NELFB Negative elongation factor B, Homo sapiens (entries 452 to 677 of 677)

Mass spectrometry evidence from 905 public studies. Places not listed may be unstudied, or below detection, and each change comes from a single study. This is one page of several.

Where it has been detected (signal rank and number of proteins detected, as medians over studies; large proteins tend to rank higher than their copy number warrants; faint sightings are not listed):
  kidney organoids | rank 2400 of 3800 (2 studies, 2000 to 2800)
  acute myeloid leukemia cells | rank 2500 of 4300 (1 study)
  dermal microvascular endothelial cells | rank 3200 of 6700 (2 studies, 3100 to 3300)
  SiHa cells (Homo sapiens with Human papillomavirus type 16) | rank 2400 of 3900 (1 study)
  luminal progenitor cells | rank 3000 of 5800 (1 study)
  articular chondrocytes | rank 3300 of 7200 (1 study)
  dental pulp stem cells | rank 2600 of 4400 (1 study)
  2102Ep cells | rank 2200 of 3200 (1 study)
  keratinocytes | rank 2500 of 4200 (3 studies, 2200 to 2600)
  ES-2 cells | rank 2700 of 4800 (1 study)
  Panc-1 cells | rank 3100 of 6600 (5 studies, 2400 to 3800)
  neuroblastoma cells | rank 2400 of 3800 (1 study)
  iPSC-derived midbrain progenitor cells | rank 3200 of 6700 (1 study)
  OVSAHO cells | rank 2700 of 5000 (1 study)
  KM12L4a cells | rank 2900 of 5600 (1 study)
  fibroblasts (Homo sapiens with human cytomegalovirus) | rank 3200 of 6600 (1 study)
  SK-HEP-1 cells | rank 2400 of 3600 (1 study)
  KM12SM cells | rank 3200 of 6700 (1 study)
  lung endothelial cells | rank 3600 of 8500 (1 study)
  pelvis | rank 2900 of 5400 (1 study)
  oral squamous cell carcinoma | rank 2700 of 4600 (1 study)
  urothelial tumor cells | rank 2400 of 3700 (1 study)
  RC-K8 cells | rank 3500 of 7800 (1 study)
  KBM-7 cells | rank 3500 of 7500 (1 study)
  pheochromocytoma cells | rank 2400 of 3600 (1 study)
  SK-BR-3 cells | rank 2700 of 4400 (2 studies, 2300 to 3000)
  vertebra | rank 3000 of 5700 (1 study)
  colon goblet cells | rank 3300 of 6800 (1 study)
  umbilical vein endothelial cells | rank 3100 of 5900 (3 studies, 2600 to 3400)
  RPTEC/TERT1 cells | rank 2500 of 4000 (1 study)
  temporal cortex | rank 2600 of 4300 (1 study)
  brain microvascular endothelial cells | rank 2800 of 4900 (5 studies, 2600 to 3400)
  endometrium | rank 2500 of 4000 (1 study)
  skin-derived mast cells | rank 2600 of 4100 (1 study)
  BxPC-3 cells | rank 2400 of 3400 (2 studies, 2300 to 2400)
  pluripotent stem cells | rank 3100 of 5600 (1 study)
  esophagus | rank 3100 of 5900 (2 studies, 3000 to 3200)
  U251 cells | rank 3300 of 6600 (2 studies, 2700 to 4000)
  synovial fibroblasts | rank 3100 of 6000 (1 study)
  SCC13 cells | rank 2700 of 4400 (1 study)
  ChiPS4 cells | rank 2500 of 3900 (1 study)
  kidney tubulointerstitium | rank 3400 of 6800 (1 study)
  vertebra bone marrow | rank 3000 of 5400 (1 study)
  liver | rank 3300 of 6300 (2 studies, 3200 to 3300)
  Huh7 xenograft tumor (Homo sapiens with Mus musculus) | rank 2700 of 4400 (1 study)
  jejunal enterocytes | rank 3200 of 6200 (1 study)
  EGI-1 cells | rank 3100 of 5800 (1 study)
  colon mucosa | rank 2900 of 4900 (1 study)
  skin fibroblasts | rank 3100 of 5700 (3 studies, 3000 to 3600)
  KURAMOCHI cells | rank 2900 of 5100 (1 study)
  liver endothelial cells | rank 3800 of 8400 (1 study)
  monocyte-derived mature dendritic cells (Homo sapiens with Human alphaherpesvirus 2) | rank 2600 of 3900 (1 study)
  monocyte-derived macrophages | rank 3200 of 5900 (3 studies, 2500 to 3600)
  macrophages | rank 2600 of 3900 (1 study)
  colorectal tumor | rank 2600 of 4000 (3 studies, 2100 to 3300)
  craniopharyngioma | rank 3000 of 5300 (1 study)
  SK-MEL-239 cells | rank 2900 of 4700 (1 study)
  lung adenocarcinoma cells | rank 3600 of 7100 (2 studies, 3400 to 3700)
  bone marrow mesenchymal stromal cells | rank 3200 of 5800 (1 study)
  iPSC-derived midbrain dopaminergic neurons | rank 3500 of 6800 (2 studies, 3100 to 3800)
  cardiac endothelial cells | rank 3900 of 8400 (1 study)
  MDA-MB-415 cells | rank 2700 of 4000 (1 study)
  jejunal mucosa | rank 3400 of 6400 (1 study)
  nasal epithelium ALI culture | rank 2800 of 4300 (1 study)
  liver metastasis | rank 3600 of 7000 (1 study)
  nasal mucosa | rank 2700 of 4000 (1 study)
  HaCaT cells (Homo sapiens with Human alphaherpesvirus 1) | rank 3300 of 5800 (1 study)
  limbal epithelial stem cells | rank 2800 of 4100 (1 study)
  nasal epithelium ALI culture (Homo sapiens with Severe acute respiratory syndrome coronavirus 2) | rank 2800 of 4300 (1 study)
  HCT-15 cells | rank 3300 of 5900 (2 studies, 2200 to 4300)
  coronary artery endothelial cells | rank 3000 of 4800 (1 study)
  blood neutrophils | rank 2800 of 4100 (5 studies, 1100 to 3500)
  thyroid gland | rank 2700 of 4000 (1 study)
  AGS cells | rank 3200 of 5300 (3 studies, 1900 to 3600)
  stem cell-derived cerebral organoids | rank 3300 of 5600 (1 study)
  N/TERT keratinocytes | rank 3000 of 4700 (1 study)
  BJ-5ta cells | rank 3500 of 6400 (1 study)
  cultured adipocytes | rank 3400 of 6000 (1 study)
  RCC4 cells | rank 3500 of 6300 (1 study)
  head and neck squamous cell carcinoma tumor | rank 4200 of 9200 (1 study)
  blood outgrowth endothelial cells | rank 4000 of 8300 (1 study)
  right atrium | rank 3200 of 5300 (1 study)
  germinal vesicle oocytes | rank 3500 of 6000 (1 study)
  HBEC3-KT cells | rank 3000 of 4600 (1 study)
  breast | rank 3600 of 6600 (2 studies, 2600 to 4600)
  RPE1 cells | rank 3300 of 5100 (2 studies, 2800 to 3800)
  left atrium | rank 3300 of 5300 (1 study)
  OV231 cells | rank 3900 of 7200 (1 study)
  bronchial epithelial cells | rank 3400 of 5500 (1 study)
  bronchial epithelial cells (Homo sapiens with Severe acute respiratory syndrome-related coronavirus) | rank 3400 of 5400 (1 study)
  colon | rank 3200 of 4600 (4 studies, 2300 to 3400)
  BT40 cells | rank 3200 of 4600 (1 study)
  skull | rank 3400 of 5100 (1 study)
  HFFF2 cells (Homo sapiens with Human betaherpesvirus 5) | rank 3900 of 6800 (1 study)
  cholangiocytes | rank 4100 of 7500 (1 study)
  lung microvascular endothelial cells | rank 3200 of 4600 (1 study)
  blastocyst | rank 3600 of 5800 (1 study)
  low-grade serous ovarian carcinoma cell lines | rank 3500 of 5500 (1 study)
  HFFF-TERT fibroblasts (Homo sapiens with human cytomegalovirus) | rank 4200 of 7300 (1 study)
  iPSC-derived astrocytes | rank 4100 of 6900 (3 studies, 2700 to 4200)
  valve interstitial cells | rank 4300 of 7600 (1 study)
  kidney cortex | rank 3900 of 6200 (1 study)
  hepatic stellate cells | rank 4000 of 6400 (1 study)
  left ventricle | rank 3900 of 6100 (2 studies, 3200 to 4600)
  HFFF2 cells | rank 4200 of 6700 (1 study)
  A549-ACE2 cells (Homo sapiens with Severe acute respiratory syndrome-related coronavirus) | rank 3900 of 5700 (1 study)
  PEO1 cells | rank 4200 of 6300 (1 study)
  kidney | rank 4200 of 6400 (1 study)
  skin organoid epidermis | rank 4500 of 7100 (1 study)
  intestinal organoid monolayers (Homo sapiens with microbial community) | rank 4300 of 6300 (1 study)
  thoracic aorta | rank 4500 of 6800 (1 study)
  microglia | rank 4700 of 7200 (1 study)

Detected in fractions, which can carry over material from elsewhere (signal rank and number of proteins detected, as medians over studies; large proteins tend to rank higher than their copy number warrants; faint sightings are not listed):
  pancreatic cancer cell lines, nucleus | rank 350 of 2800 (1 study)
  HEK293F cells, nucleus | rank 800 of 5100 (1 study)
  fetal cortex cerebroids, insoluble extracellular matrix fraction | rank 570 of 2500 (1 study)
  fibroblasts, nucleus | rank 1200 of 6600 (1 study)
  MM.1S cells, cell surface | rank 800 of 2900 (1 study)
  HCT116 cells, nucleus | rank 1000 of 4700 (1 study)
  K562 cells, NP-40-soluble fraction | rank 1200 of 5400 (1 study)
  AMO-1 cells, cell surface | rank 950 of 3400 (1 study)
  fibroblasts, nucleus (Homo sapiens with Murine respirovirus) | rank 1300 of 6600 (1 study)
  naive pluripotent stem cells, chromatin | rank 1500 of 5600 (1 study)
  IMR-90 cells, insoluble fraction | rank 1800 of 7300 (1 study)

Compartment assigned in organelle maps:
  nucleus | U2OS cells, NCI-H1975 cells, NCI-H2009 cells, Flp-In 293 cells, SGBS preadipocytes, CFBE41o- cells
  nucleosol | HCC827 cells, MCF7 cells, NCI-H322 cells

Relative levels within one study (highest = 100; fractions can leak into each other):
  PC-3 cells 100, ABC-1 cells 28, RERF-LC-KJ cells 11
  BT-20 cells 100, MCF7 cells 84, T47D cells 84, CAL-51 cells 79, down to MDA-MB-157 cells 56
  HCC1599 cells 100, MDA-MB-453 cells 81, HCC1937 cells 67, SUM185PE cells 67, down to MDA-MB-468 cells 54
  KOPN-8 cells cell surface 100, BEL-1 cells cell surface 91, BV-173 cells cell surface 26, SEM cells cell surface 16, down to EBV B lymphoblastoid cells cell surface 11
  T47D cells 100, BT-20 cells 78, MCF7 cells 70, MDA-MB-415 cells 35, down to HCC1937 cells 3
  NB4 cells 100, ML-2 cells 99, Kasumi-1 cells 88, HL-60 cells 81, down to PL-21 cells 36
  MCF7 cells 100, NCI-H1975 cells 91, K562 cells 90, Jurkat cells 87, down to A431 cells 46
  Panc 10.05 cells 100, HPAC cells 60, AsPC-1 cells 56, SW1990 cells 46, down to PANC-1 cells 36
  NIH:OVCAR-3 cells 100, CaOV3 cells 82, IGROV1 cells 80, SK-OV-3 cells 72, down to JHOC-5 cells 49

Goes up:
  PeS-9 (4 µM, 48 h) vs DMSO vehicle — human 22Rv1 prostate cancer cells — quantified only in PeS-9 48 h (n=3)
  triple-negative breast tumor vs matched adjacent non-tumor tissue — surgically resected breast tissue from patients with triple-negative breast cancer — 1.6× (n=9)
  DZNep vs vehicle, SARS-CoV-2 infected — primary normal human bronchial epithelial cells (NHBE) grown in culture — 1.7× (n=6)
  differentiated glioma cells vs glioma stem-like cells — conditioned medium of patient-derived human glioblastoma cell lines MGG4, MGG6 and MGG8 — quantified only in differentiated cells (n=3)
  heat shock vs control — crude chromatin fraction of human HEK293 cells — 2.3× (n=3)
  heat shock followed by recovery vs control — crude chromatin fraction of human HEK293 cells — 2.1× (n=3)
  HNF4A DNA-binding domain deletion vs wild type, at day 9 — hepatic progenitor cells (day 9 of differentiation) derived from human embryonic stem cells — 1.9× (n=4)
  HNF4A DNA-binding domain deletion vs wild type, at day 16 — immature hepatocytes (day 16 of differentiation) derived from human embryonic stem cells — 1.6× (n=4)
  iPSC 201B7 vs parental dermal fibroblasts — human induced pluripotent stem cells 201B7 vs human dermal fibroblasts HDF1388 in culture — 1.7× (n=3)
  hepatocellular carcinoma tumor vs adjacent non-tumor tissue — liver tissue from patients with hepatocellular carcinoma — 2.5× (n=124)
  MALAT1 knockdown vs negative control — human LM3 hepatocellular carcinoma cells — 1.6× (n=3)
  large cell neuroendocrine carcinoma vs adenocarcinoma — early-stage non-small cell lung cancer tumours — 1.3× (n=10)
  MDA-MB-231 triple-negative breast cancer cells vs non-tumorigenic MCF-10A cells — human MDA-MB-231 breast cancer cells vs human MCF-10A breast epithelial cells — 2.1× (n=9)
  day 21 neural stem cells vs day 0 iPSCs — 3D neural stem cell spheroids derived from human SBAD2 iPSCs by neural induction vs human SBAD2 induced pluripotent stem cells — 1.7× (n=5)
  pancreatoblastoma vs normal — formalin-fixed paraffin-embedded pancreas tissue from people — 2.6× (n=9)
  5 uM brequinar (7 days) vs DMSO — human PaTu-8902 pancreatic cancer cells — 1.4× (n=3)
  long-term endurance training vs untrained, in men — vastus lateralis skeletal muscle of adult men — 1.4× (n=9)
  8 days vs 0 min of differentiation — human pluripotent stem cells differentiating into cerebral organoids — 1.3× (n=4)

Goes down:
  6 Gy irradiation (48 h) vs untreated, in PBRM1 knockout cells — human 1BR3-hTERT immortalized fibroblasts — 1.4× (n=2)
  EBV infection (14 days) vs uninfected — primary B cells isolated from human peripheral blood and cultured — 1.4× (n=3)
  EBV infection (28 days) vs uninfected — primary B cells isolated from human peripheral blood and cultured — 1.3× (n=3)
  cortical organoids (IDMA medium) vs undifferentiated iPSCs — 10-week cortical organoids differentiated from human induced pluripotent stem cells vs human induced pluripotent stem cells (UCLiOO017-A-1 line) — 1.6× (n=3)
  cortical organoids (BrainPhys medium) vs undifferentiated iPSCs — 10-week cortical organoids differentiated from human induced pluripotent stem cells vs human induced pluripotent stem cells (UCLiOO017-A-1 line) — 2.1× (n=3)
  120 days of differentiation vs undifferentiated stem cells — human neocortex-derived neuroepithelial stem cell cultures — 1.5× (n=2)
  rosiglitazone vs solvent control — adipocytes differentiated in culture from stromal vascular fraction cells of human subcutaneous adipose tissue — 1.6× (n=7)
  simvastatin (25 µM, 48 h) vs vehicle control — human HepG2 cells — quantified only in control (n=3, technical repeats)
  monkeypox virus infection (24 h) vs mock infection (24 h) — human HFF-1 foreskin fibroblast cells — quantified only in mock 24 h (n=5)
  narciclasine (24 h) vs DMSO — human HMC3 microglial cells — 1.6× (n=3)
  Torin2 (24 h) vs DMSO — human HMC3 microglial cells — 1.5× (n=3)
  miR-940 overexpression vs control pre-miR transfection — human HT-1080 fibrosarcoma cells — 1.6× (n=4)
  ionizing radiation-induced senescence vs proliferating cells — human hTERT RPE-1 retinal pigment epithelial cells — 2.4× (n=4)
  replicative senescent vs proliferative — NP-40-insoluble fraction of human IMR90 lung fibroblasts — 1.5× (n=4)
  ATG12 knockout vs wild type — day-12 induced neurons derived from human H9 embryonic stem cells — 1.4× (n=3)
  9 days of differentiation vs undifferentiated iPSCs — human iPSC-derived NGN2-induced glial-free excitatory neurons (igNeurons) differentiated from iPSCs — 1.6× (n=3)
  day 40 neurons vs undifferentiated iPSCs — human iPSC-derived NGN2-induced glial-free excitatory neurons (igNeurons) differentiated from iPSCs — 2.3× (n=3)
  day 60 vs day 5 of maturation, wild type — human iPSC-derived cardiomyocytes — 2.8× (n=3)
  day 13 of differentiation vs day 0 iPSCs — human Ff-I01 iPSCs differentiated into hepatocyte-like cells in 2D culture — 1.6× (n=3)
  day 17 of differentiation vs day 0 iPSCs — human Ff-I01 iPSCs differentiated into hepatocyte-like cells in 2D culture — 2.6× (n=2)
  day 21 of differentiation vs day 0 iPSCs — human Ff-I01 iPSCs differentiated into hepatocyte-like cells in 2D culture — 2.3× (n=3)
  apical-out suspension culture vs Matrigel culture, both in differentiation medium for 6 days — human jejunal enteroids derived from adult stem cells — 1.5× (n=4)
  heat shock (0 h recovery) vs mock shock — NP-40-soluble proteins of human K562 cells — 1.5× (n=3)
  heat shock (1 h recovery) vs mock shock — NP-40-soluble proteins of human K562 cells — 1.3× (n=3)
  heat shock (2 h recovery) vs mock shock — NP-40-soluble proteins of human K562 cells — 1.4× (n=3)
  fibrotic honeycomb airways vs non-fibrotic control airways — airway cells laser-microdissected from human lung tissue sections — 1.6× (n=6)
  palbociclib (7 days) vs DMSO, in serum-containing medium — human MDA-MB-231 breast cancer cells — 1.6× (n=2)
  palbociclib (7 days) vs DMSO, serum-free medium for the last 24 h — human MDA-MB-231 breast cancer cells — 1.6× (n=3)
  day 59 duct-like organoids vs day 13 pancreatic progenitors — pancreatic cells differentiated in vitro from human embryonic stem cell line HUES8 — 1.5× (n=3)
  PC3 prostate cancer cells vs benign RWPE-1 cells, both in MEM — human PC3 prostate cancer cells vs human RWPE-1 benign prostate epithelial cells — 1.7× (n=3)
  day 18 vs day 0 of neuronal induction, 2D culture — human ReNcell neural stem cells differentiated into neurons — 1.3× (n=2)
  palbociclib alone (enlarged) vs palbociclib plus Torin1 for 6 days — human RPE1 cells arrested in G1 with palbociclib — 1.3× (n=3)
  enlarged cells vs contact-inhibited cells, both in palbociclib for 6 days — human RPE1 cells arrested in G1 with palbociclib — 1.5× (n=3)
  differentiation for 10 days vs undifferentiated, wild type — human SH-SY5Y neuroblastoma cells — 1.5× (n=3)
  aging vs control — human WI-38 fibroblast cells — 2.1×

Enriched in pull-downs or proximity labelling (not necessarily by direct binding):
  ARNTL pull-down vs IgG, enzalutamide-resistant 42D cells — RIME pull-downs from human 42D enzalutamide-resistant prostate cancer cells — 4.1× (n=4)
  BirA*-TLK2 pull-down vs BirA* alone — streptavidin pull-downs of biotinylated proteins from human AD-293 cells transiently expressing BirA* fusions, grown with biotin — 2.9× (n=9)
  x-alk-IAA probe with UV vs without UV — neutravidin pull-downs of clicked probe-labeled proteins from human epithelial cancer cells — quantified only in x-alk-IAA UV (n=4)
  IQGAP3 promoter region 1 DNA pull-down vs control pull-down — biotinylated DNA pull-downs from nuclear extracts of human glioblastoma stem cells — quantified only in promoter region 1 (n=2)
  IQGAP3 promoter region 2 DNA pull-down vs control pull-down — biotinylated DNA pull-downs from nuclear extracts of human glioblastoma stem cells — quantified only in promoter region 2 (n=2)
  SRBD1-HA pull-down vs parental cells without HA tag — anti-HA pull-downs from formaldehyde-crosslinked human HAP1 cells — 2.4× (n=4)
  anti-FLAG pull-down of 3xFLAG-RIPK2 vs IgG control pull-down — immunoprecipitates from RIPK2-knockout human HEK293T cells transfected with RIPK2 constructs — quantified only in RIPK2-FLAG (n=4)
  ARL6IP1-FAM134B heterodimer (V1-ARL6IP1/V2-FAM134B) pull-down vs Venus control — GFP-Trap pull-downs from human HEK293T cells transiently expressing split-Venus constructs — 3.2× (n=3)
  FAM134C homodimer pull-down vs Venus fragments alone — anti-GFP pull-downs from human HEK293T cells transiently expressing split-Venus fragments — quantified only in FAM134C homodimer (n=3)
  FAM134B BiCAP pull-down vs control vector pull-down — anti-GFP BiCAP pull-downs from human HEK293T cells co-expressing V1 and V2 constructs — 2.1× (n=3)
  FAM134B BiCAP pull-down vs control vector pull-down, both with Torin 1 — anti-GFP BiCAP pull-downs from human HEK293T cells co-expressing V1 and V2 constructs — 3.1× (n=3)
  CEP70 CC1-2 fragment pull-down vs RAF1 control pull-down — anti-FLAG pull-downs from human HEK293T cells transfected with N-terminal Strep-Flag-tagged constructs — quantified only in CEP70 CC1-2 (n=6)
  MYB ChIP vs IgG ChIP, both dTAG-treated — ChIP pull-downs of crosslinked chromatin from human Jurkat cells — quantified only in dTAG MYB (n=4)
  ARNTL pull-down vs IgG, cells in FBS — RIME pull-downs from human LNCaP prostate cancer cells — 3.1× (n=4)
  ARNTL pull-down vs IgG, cells treated with enzalutamide for 48 h — RIME pull-downs from human LNCaP prostate cancer cells — 3.6× (n=4)
  TRIM24 pull-down vs IgG — RIME pull-downs from human MCF-7 cells — quantified only in MCF-7 TRIM24 (n=4)
  anti-ER pull-down vs rabbit IgG, both DMSO-treated — RIME pull-downs from human MCF7 cells — 2.2× (n=4)
  5' cap ssRNA vs 5' hydroxyl ssRNA — nucleic acid affinity pull-downs from lysates of human THP-1 cells — 410× (n=3)
  5' cap0 ssRNA vs 5' hydroxyl ssRNA — nucleic acid affinity pull-downs from lysates of human THP-1 cells — 580× (n=3)
  5' cap1 ssRNA vs 5' hydroxyl ssRNA — nucleic acid affinity pull-downs from lysates of human THP-1 cells — 110× (n=3)
  HA-RPB3 pull-down vs untagged control pull-down — anti-HA pull-downs of the chromatin fraction from human U2OS SPT6-AID cells — quantified only in HA-RPB3 control (n=3)
  YFP-PML pull-down vs wild-type control pull-down, both untreated — anti-GFP nanobody pull-downs from nuclear extracts of human U2OS cells — 2.1× (n=4)

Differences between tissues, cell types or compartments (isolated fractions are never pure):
  blood outgrowth endothelial cells vs umbilical vein endothelial cells, both untreated — Homo sapiens — 1.5× lower (n=3)
  isolated cerebral vessels vs bulk cortical tissue — cortical brain tissue of healthy adult humans — 4.1× higher (n=4)
  fibroblasts vs iPSCs — Homo sapiens — 1.4× lower (n=3)
  nuclear fraction vs cytoplasmic fraction — Homo sapiens HEK293F cells — 4.4× higher (n=4)
  microsomes vs cell lysate — human HEK293T cells expressing cleavable epitope-tagged REEP5 — 1.3× lower (n=3)
  neurites vs somata, wild-type ZNF804A — Homo sapiens iPSC-derived cortical neurons — 2.5× lower (n=5)
  100,000 g pellet vs 10,000 g pellet — extracellular vesicles from conditioned medium of human Jurkat cells — 4.4× higher (n=3)
  KURAMOCHI vs NIHOVCAR3 cells — Homo sapiens — 1.6× lower (n=6)
  CD44-negative GLAST-negative oligodendrocyte-like cells vs CD44-positive GLAST-positive astrocyte-like cells — sorted cells of the IDH1-mutant astrocytoma-derived line LGG275 after growth factor withdrawal — 1.9× higher (n=3)
  liver sinusoidal endothelial cells vs hepatocytes — Homo sapiens — 4.4× higher (n=3)
  MoVes vs small EVs — extracellular vesicles from human MDA-MB-231 breast cancer cells — 3.7× lower (n=3)
  nucleus vs cytosol — human neural stem cells — 1.6× lower (n=4)
  RKO cells vs iPSCs — Homo sapiens — 1.6× higher (n=3)

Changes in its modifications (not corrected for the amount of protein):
  S557 phosphorylation (Q8WX92): DYRK1B-SFB overexpression (doxycycline, 36 h) vs DYRK1B control line — human RPE1 epithelial cells — 1.3× lower (n=2)
  S557 phosphorylation (Q8WX92): 2 µM rosiglitazone vs solvent control — differentiated human SGBS adipocytes at day 12 — 1.6× higher (n=4)
  S557 phosphorylation (Q8WX92): LB-100 (4 µM, 12 h) vs untreated — human SW-480 colorectal adenocarcinoma cells — 2.8× lower (n=4)
  T330 phosphorylation (Q8WX92): 10% serum (10 min) vs untreated — human HaCaT cells — 4.7× lower (n=4)